**Trypanosoma cruzi TCDM_08637, Alanine--tRNA ligase**

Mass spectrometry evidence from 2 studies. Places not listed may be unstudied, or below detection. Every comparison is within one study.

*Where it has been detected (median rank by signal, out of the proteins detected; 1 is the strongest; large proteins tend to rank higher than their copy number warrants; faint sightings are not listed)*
- cultured cells (Trypanosoma cruzi with Rattus norvegicus) — no. 230 of 3100 (1 study)
- cultured cells — no. 280 of 3400 (2 studies, 160 to 390)

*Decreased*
- Trypanosoma cruzi Sylvio X10 metacyclic trypomastigotes purified from culture vs Trypanosoma cruzi Sylvio X10 epimastigotes from axenic culture; metacyclic trypomastigotes vs epimastigotes: 1.3x (n=4)